## Mug1, Murinoglobulin-1 in Rattus norvegicus

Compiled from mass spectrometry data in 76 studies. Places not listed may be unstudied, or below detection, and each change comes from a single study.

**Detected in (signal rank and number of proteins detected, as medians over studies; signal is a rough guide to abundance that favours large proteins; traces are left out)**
* right atrium; rank 16 of 5700 (1 study)
* left atrium; rank 17 of 5600 (1 study)
* cochlea; rank 20 of 2000 (1 study)
* blood plasma; rank 7 of 230 (3 studies, 7 to 21)
* skin; rank 17 of 780 (1 study)
* left ventricle; rank 47 of 5400 (1 study)
* cerebrospinal fluid; rank 22 of 730 (2 studies, 4 to 40)
* blood; rank 47 of 1400 (1 study)
* trigeminal ganglion; rank 130 of 4800 (1 study)
* lung; rank 150 of 5100 (3 studies, 35 to 270)
* right ventricle; rank 170 of 3200 (2 studies, 48 to 290)
* heart ventricle; rank 160 of 2100 (1 study)
* intestinal fluid; rank 79 of 480 (1 study)
* ovary; rank 230 of 2400 (1 study)
* urine; rank 260 of 1900 (1 study)
* testis; rank 330 of 3000 (4 studies, 180 to 590)
* bronchoalveolar lavage fluid; rank 130 of 470 (1 study)
* skeletal muscle; rank 340 of 2600 (2 studies, 330 to 340)
* neurointermediate lobe of pituitary; rank 580 of 7400 (2 studies, 460 to 690)
* heart; rank 350 of 2100 (13 studies, middle half 180 to 400)
* colon; rank 370 of 1800 (1 study)
* spleen; rank 480 of 2600 (1 study)
* liver; rank 540 of 3300 (13 studies, middle half 300 to 800)
* kidney; rank 630 of 4000 (6 studies, 310 to 2800)
* heart left ventricle; rank 600 of 3000 (4 studies, 170 to 750)
* spinal cord; rank 930 of 6200 (3 studies, 780 to 3900)
* muscle; rank 500 of 1400 (1 study)
* submandibular gland; rank 940 of 4700 (1 study)
* cerebellum molecular layer; rank 1100 of 5100 (1 study)
* prostate; rank 960 of 3900 (1 study)
* glomerulus; rank 1400 of 6200 (1 study)
* cerebellar white matter; rank 1200 of 4900 (1 study)
* nucleus accumbens; rank 1400 of 5900 (2 studies)
* visual cortex; rank 830 of 1900 (1 study)
* lateral septum; rank 1200 of 3800 (1 study)
* brain; rank 1100 of 3000 (8 studies, middle half 970 to 1500)
* heart primordium; rank 2100 of 7200 (1 study)
* medial amygdala; rank 1800 of 4500 (1 study)
* frontal cortex; rank 2100 of 5800 (2 studies, 1800 to 2300)
* primary hepatocytes; rank 1300 of 2200 (1 study)
* hippocampus; rank 2100 of 4400 (5 studies, 1100 to 5200)
* primitive heart tube; rank 2900 of 7100 (1 study)
* thymus; rank 2200 of 3800 (1 study)
* kidney tubules; rank 3700 of 5900 (1 study)

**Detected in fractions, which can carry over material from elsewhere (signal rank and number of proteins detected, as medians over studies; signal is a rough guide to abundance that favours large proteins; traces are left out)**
* blood plasma, depleted of abundant proteins; rank 7 of 270 (3 studies, 6 to 31)
* liver, microsomes; rank 130 of 5400 (1 study)
* urine, extracellular vesicles; rank 56 of 410 (1 study)
* primary hepatocytes, culture medium; rank 97 of 720 (1 study)
* right ventricle, mitochondria; rank 280 of 2500 (1 study)

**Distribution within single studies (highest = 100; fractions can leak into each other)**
* heart 100, lung 54, liver 35, testis 33, down to brain 6
* lung 100, skeletal muscle 16, kidney 15, testis 8
* liver 100, testis 87, kidney 56, brain 32

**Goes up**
* 4 h after 13.5 min ischemia-reperfusion vs early time point, without preconditioning, in left ventricular myocardium of adult male Sprague-Dawley rats: 2.2x (n=8)
* Rbm20 knockout vs wild type, in ventricular heart tissue of 3-week-old rats: 1.8x (n=8)
* pregnancy (day 18 of gestation) vs non-pregnant, in liver of adult female Wistar rats: 1.5x (n=7)
* 3 h after oleic acid vs before treatment, in lung tissue of rats: 5.4x (n=3)
* 6 h after oleic acid vs before treatment, in lung tissue of rats: 4.4x (n=3)
* 24 h after oleic acid vs before treatment, in lung tissue of rats: 2.2x (n=3)
* cryoapplication spinal cord injury site vs intact (15 h), in spinal cord of adult Sprague-Dawley rats: 5x (n=2)

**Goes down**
* angiotumoroid (tumor cells plus microvascular fragments) vs microvascular fragment spheroid, in angiotumoroids of primary rat breast tumor cells co-cultured with adipose-derived microvascular fragments in low-attachment culture vs spheroids of rat adipose-derived microvascular fragments grown in low-attachment culture: quantified only in MVF spheroid (n=4)

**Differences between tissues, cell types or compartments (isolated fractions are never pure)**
* brain vs liver, in Rattus norvegicus: 3.6x lower (n=3)
* kidney vs lung, in Rattus norvegicus: 2.4x lower (n=8, technical repeats)
* tubules vs glomeruli, after ex vivo perifusion, in Rattus norvegicus: 11x lower (n=3)
* liver vs brain, in Rattus norvegicus: 5.8x higher (n=8, technical repeats)
* lung vs kidney, in Rattus norvegicus: 6.3x higher (n=4)
* skeletal muscle vs liver, both fresh frozen, in Rattus norvegicus: 3.2x lower (n=4)
* skeletal muscle vs heart, in Rattus norvegicus: 3x lower (n=8, technical repeats)
* testis vs liver, both fresh frozen, in Rattus norvegicus: 2.1x lower (n=4)
* testis vs kidney, in Rattus norvegicus: 1.8x lower (n=4)